ZC3H14 – Zinc finger CCCH domain-containing protein 14 in Bos taurus [Q3ZC82]

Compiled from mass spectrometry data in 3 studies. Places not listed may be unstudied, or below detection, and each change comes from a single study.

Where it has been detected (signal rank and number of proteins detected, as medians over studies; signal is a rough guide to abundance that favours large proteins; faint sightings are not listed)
* MDBK cells  rank 680 of 3100 (1 study)
* MDBK cells (Bos taurus with Caprine alphaherpesvirus 1)  rank 780 of 3100 (1 study)
* testis  rank 2200 of 4400 (1 study)
* myoblasts  rank 2700 of 4800 (1 study)